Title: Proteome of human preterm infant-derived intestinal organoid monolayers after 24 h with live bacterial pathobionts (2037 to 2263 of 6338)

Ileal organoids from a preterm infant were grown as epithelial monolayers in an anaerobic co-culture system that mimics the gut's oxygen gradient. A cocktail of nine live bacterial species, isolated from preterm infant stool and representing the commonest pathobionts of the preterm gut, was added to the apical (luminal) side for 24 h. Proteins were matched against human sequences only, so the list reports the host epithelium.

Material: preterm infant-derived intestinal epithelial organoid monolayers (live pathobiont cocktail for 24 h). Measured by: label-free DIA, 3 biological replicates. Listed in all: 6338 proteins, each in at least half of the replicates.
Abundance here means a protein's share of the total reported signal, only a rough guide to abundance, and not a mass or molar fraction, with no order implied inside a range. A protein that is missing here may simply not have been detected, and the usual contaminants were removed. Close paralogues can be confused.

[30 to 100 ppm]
AAK1 (AP2-associated protein kinase 1); AAMDC (Mth938 domain-containing protein); ABCB6 (ATP-binding cassette sub-family B member 6); ABCG2 (Broad substrate specificity ATP-binding cassette transporter ABCG2); ABR (Active breakpoint cluster region-related protein); ACACB/ACACA (Acetyl-CoA carboxylase 2); ACAD10 (Acyl-CoA dehydrogenase family member 10); ACAD9 (Complex I assembly factor ACAD9, mitochondrial); ACOT1 (Acyl-coenzyme A thioesterase 1); ACOT7 (Cytosolic acyl coenzyme A thioester hydrolase); ADPRS (ADP-ribosylhydrolase ARH3); AGK (Acylglycerol kinase, mitochondrial).
AMT (Aminomethyltransferase, mitochondrial); ANKS4B (Ankyrin repeat and SAM domain-containing protein 4B); AP1G2 (AP-1 complex subunit gamma-like 2); ARFGAP2 (ADP-ribosylation factor GTPase-activating protein 2); ARFIP2 (Arfaptin-2); ARHGDIB (Rho GDP-dissociation inhibitor 2); ARL3 (ADP-ribosylation factor-like protein 3); ATG7 (Ubiquitin-like modifier-activating enzyme ATG7); AUP1 (Lipid droplet-regulating VLDL assembly factor AUP1); B3GALT5 (Beta-1,3-galactosyltransferase 5); B4GALT1 (Beta-1,4-galactosyltransferase 1); BAIAP2L1 (BAR/IMD domain-containing adapter protein 2-like 1).
BCL2L13 (Bcl-2-like protein 13); BPNT2 (Golgi-resident adenosine 3',5'-bisphosphate 3'-phosphatase); BUB3 (Mitotic checkpoint protein BUB3); BZW2 (eIF5-mimic protein 1); C10orf67 (Uncharacterized protein C10orf67, mitochondrial); CA4 (Carbonic anhydrase 4); CANT1 (Soluble calcium-activated nucleotidase 1); CC2D1A (Coiled-coil and C2 domain-containing protein 1A); CD151 (CD151 antigen); CDCP1 (CUB domain-containing protein 1); CEACAM6 (Cell adhesion molecule CEACAM6); CIAO1 (Probable cytosolic iron-sulfur protein assembly protein CIAO1).
CKAP5 (Cytoskeleton-associated protein 5); CNN3 (Calponin-3); CNOT1 (CCR4-NOT transcription complex subunit 1); CNP (2',3'-cyclic-nucleotide 3'-phosphodiesterase); COG4 (Conserved oligomeric Golgi complex subunit 4); COL4A2 (Collagen alpha-2(IV) chain); COQ6 (Ubiquinone biosynthesis monooxygenase COQ6, mitochondrial); CPNE1 (Copine-1); CST3 (Cystatin-C); CYP27A1 (Sterol 26-hydroxylase, mitochondrial); DAP (Death-associated protein 1); DCTN1 (Dynactin subunit 1).
DDX23 (Probable ATP-dependent RNA helicase DDX23); DECR2 (Peroxisomal 2,4-dienoyl-CoA reductase [(3E)-enoyl-CoA-producing]); DENND4C (DENN domain-containing protein 4C); DENR (Density-regulated protein); DERA (Deoxyribose-phosphate aldolase); DHRS1 (Dehydrogenase/reductase SDR family member 1); DLG1 (Disks large homolog 1); DNAJC11 (DnaJ homolog subfamily C member 11); DNM1L (Dynamin-1-like protein); DYNLT1 (Dynein light chain Tctex-type 1); EDC4 (Enhancer of mRNA-decapping protein 4); EDF1 (Endothelial differentiation-related factor 1).
EFL1 (Elongation factor-like GTPase 1); EIF2A (Eukaryotic translation initiation factor 2A); EIF5B (Eukaryotic translation initiation factor 5B); ELOVL5 (Very long chain fatty acid elongase 5); ENTPD5 (Nucleoside diphosphate phosphatase ENTPD5); EPN1 (Epsin-1); EXOC2 (Exocyst complex component 2); FAH (Fumarylacetoacetase); FAM114A2 (Protein FAM114A2); FGD4 (FYVE, RhoGEF and PH domain-containing protein 4); G3BP1 (Ras GTPase-activating protein-binding protein 1); GET4 (Golgi to ER traffic protein 4 homolog).
GMPS (GMP synthase [glutamine-hydrolyzing]); GNL3 (Guanine nucleotide-binding protein-like 3); GOLM1 (Golgi membrane protein 1); GOLT1B (Vesicle transport protein GOT1B); GPS1 (COP9 signalosome complex subunit 1); GUCY2C (Guanylyl cyclase C); HAGH (Hydroxyacylglutathione hydrolase, mitochondrial); HIP1R (Huntingtin-interacting protein 1-related protein); HNF4A (Hepatocyte nuclear factor 4-alpha); IGBP1 (Immunoglobulin-binding protein 1); IGFBP2 (Insulin-like growth factor-binding protein 2); INPP1 (Inositol polyphosphate 1-phosphatase).
KATNAL2 (Katanin p60 ATPase-containing subunit A-like 2); KDSR (3-ketodihydrosphingosine reductase); LAMB4 (Laminin subunit beta-4); LANCL1 (Glutathione S-transferase LANCL1); LARP4B (La-related protein 4B); LEMD2 (LEM domain-containing protein 2); LIN7A/LIN7C (Protein lin-7 homolog A); LIPA (Lysosomal acid lipase/cholesteryl ester hydrolase); LSM3 (U6 snRNA-associated Sm-like protein LSm3); LUC7L2 (Putative RNA-binding protein Luc7-like 2); MAN2C1 (Alpha-mannosidase 2C1); MBNL1 (Muscleblind-like protein 1).
MBNL2/MBNL1 (Muscleblind-like protein 2); MEAK7 (MTOR-associated protein MEAK7); MGAM/MGAM2 (Maltase-glucoamylase); MGAM2 (Probable maltase-glucoamylase 2); MIA2 (Melanoma inhibitory activity protein 2); MIEN1 (Migration and invasion enhancer 1); MIX23 (Protein MIX23); MOGAT2 (2-acylglycerol O-acyltransferase 2); MOV10 (Helicase MOV-10); MRPL15 (Large ribosomal subunit protein uL15m); MRPL19 (Large ribosomal subunit protein bL19m); MRPL2 (Large ribosomal subunit protein uL2m).
MRPL21 (Large ribosomal subunit protein bL21m); MRPL23 (Large ribosomal subunit protein uL23m); MRPL38 (Large ribosomal subunit protein mL38); MRPL50 (Large ribosomal subunit protein mL50); MRPS34 (Small ribosomal subunit protein mS34); MRPS5 (Small ribosomal subunit protein uS5m); MRPS7 (Small ribosomal subunit protein uS7m); MRRF (Ribosome-recycling factor, mitochondrial); MT-ATP8 (ATP synthase F(0) complex subunit 8); MTFP1 (Mitochondrial fission process protein 1); MTX1 (Metaxin-1); MTX2 (Metaxin-2).
NAA15 (N-alpha-acetyltransferase 15, NatA auxiliary subunit); NDUFAF2 (NADH dehydrogenase [ubiquinone] 1 alpha subcomplex assembly factor 2); NDUFB3 (NADH dehydrogenase [ubiquinone] 1 beta subcomplex subunit 3); NDUFB5 (NADH dehydrogenase [ubiquinone] 1 beta subcomplex subunit 5, mitochondrial); NENF (Neudesin); NPLOC4 (Nuclear protein localization protein 4 homolog); NUP133 (Nuclear pore complex protein Nup133); NUP205 (Nuclear pore complex protein Nup205); NUP210 (Nuclear pore membrane glycoprotein 210); NUP54 (Nucleoporin p54); NUP88 (Nuclear pore complex protein Nup88); OPLAH (5-oxoprolinase).
OSBP (Oxysterol-binding protein 1); OTC (Ornithine transcarbamylase, mitochondrial); PARP1 (Poly [ADP-ribose] polymerase 1); PCNP (PEST proteolytic signal-containing nuclear protein); PCYT1A (Choline-phosphate cytidylyltransferase A); PEX3 (Peroxisomal biogenesis factor 3); PFKFB4 (6-phosphofructo-2-kinase/fructose-2,6-bisphosphatase 4); PFKM (ATP-dependent 6-phosphofructokinase, muscle type); PGPEP1 (Pyroglutamyl-peptidase 1); PHF5A (PHD finger-like domain-containing protein 5A); PIGS (GPI-anchor transamidase component PIGS); PITRM1 (Presequence protease, mitochondrial).
PLIN2 (Perilipin-2); PLXNB2 (Plexin-B2); PM20D2 (Xaa-Arg dipeptidase); PNKD (Probable thioesterase PNKD); PNN (Pinin); PNPLA6 (Patatin-like phospholipase domain-containing protein 6); PPIC (Peptidyl-prolyl cis-trans isomerase C); PPP1R2 (Protein phosphatase inhibitor 2); PREB (Guanine nucleotide-exchange factor SEC12); PRSS23 (Serine protease 23); PSMB9 (Proteasome subunit beta type-9); PSMD10 (26S proteasome non-ATPase regulatory subunit 10).
PSPH (Phosphoserine phosphatase); PTCD3 (Small ribosomal subunit protein mS39); PTPRH (Receptor-type tyrosine-protein phosphatase H); PTTG1IP (Pituitary tumor-transforming gene 1 protein-interacting protein); PUM2 (Pumilio homolog 2); RAB34 (Ras-related protein Rab-34); RABIF (Guanine nucleotide exchange factor MSS4); RAD21 (Double-strand-break repair protein rad21 homolog); RBM12 (RNA-binding protein 12); RBM42 (RNA-binding protein 42); RELA (Transcription factor p65); RHBDD2 (Rhomboid domain-containing protein 2).
RHOG (Rho-related GTP-binding protein RhoG); ROCK2 (Rho-associated protein kinase 2); RPRD1B (Regulation of nuclear pre-mRNA domain-containing protein 1B); RTKN (Rhotekin); S100A4 (Protein S100-A4); S100P (Protein S100-P); SART3 (Spliceosome associated factor 3, U4/U6 recycling protein); SCAMP4 (Secretory carrier-associated membrane protein 4); SCRN1 (Secernin-1); SEC61G (Protein transport protein Sec61 subunit gamma); SEPHS1 (Selenide, water dikinase 1); SEPTIN10 (Septin-10).
SF3A3 (Splicing factor 3A subunit 3); SF3B4 (Splicing factor 3B subunit 4); SGK2 (Serine/threonine-protein kinase Sgk2); SH3BP1 (SH3 domain-binding protein 1); SHMT1 (Serine hydroxymethyltransferase, cytosolic); SMARCA5 (SWI/SNF-related matrix-associated actin-dependent regulator of chromatin subfamily A member 5); SMC3 (Structural maintenance of chromosomes protein 3); SMN1 (Survival motor neuron protein); SNRNP40 (U5 small nuclear ribonucleoprotein 40 kDa protein); SNX1 (Sorting nexin-1); SNX3 (Sorting nexin-3); SNX6 (Sorting nexin-6).
SRC (Proto-oncogene tyrosine-protein kinase Src); SRSF11 (Serine/arginine-rich splicing factor 11); SRSF4 (Serine/arginine-rich splicing factor 4); SRSF6 (Serine/arginine-rich splicing factor 6); STAT3 (Signal transducer and activator of transcription 3); STX4 (Syntaxin-4); SULT1B1 (Sulfotransferase 1B1); SURF1 (Surfeit locus protein 1); TARS2 (Threonine--tRNA ligase, mitochondrial); TARS3/TARS1 (Threonine--tRNA ligase 2, cytoplasmic); TEX264 (Testis-expressed protein 264); THRAP3 (Thyroid hormone receptor-associated protein 3).
TIA1/TIAL1 (Cytotoxic granule associated RNA binding protein TIA1); TJP1 (Tight junction protein 1); TM9SF1 (Transmembrane 9 superfamily member 1); TMEM147 (BOS complex subunit TMEM147); TMEM263 (Transmembrane protein 263); TNPO1 (Transportin-1); TPP2 (Tripeptidyl-peptidase 2); TRIM2 (Tripartite motif-containing protein 2); TRIM21 (E3 ubiquitin-protein ligase TRIM21); TUBG1 (Tubulin gamma-1 chain); UBXN4 (UBX domain-containing protein 4); UFC1 (Ubiquitin-fold modifier-conjugating enzyme 1).
UGT1A1 (UDP-glucuronosyltransferase 1A1); UGT2A3 (UDP-glucuronosyltransferase 2A3); UVRAG (UV radiation resistance-associated gene protein); VAV2 (Guanine nucleotide exchange factor VAV2); XPNPEP2 (Xaa-Pro aminopeptidase 2); YIPF3 (Protein YIPF3); YIPF5 (Protein YIPF5); YKT6 (Synaptobrevin homolog YKT6); ZFPL1 (Zinc finger protein-like 1); ZMPSTE24 (CAAX prenyl protease 1 homolog); ZNF207 (BUB3-interacting and GLEBS motif-containing protein ZNF207).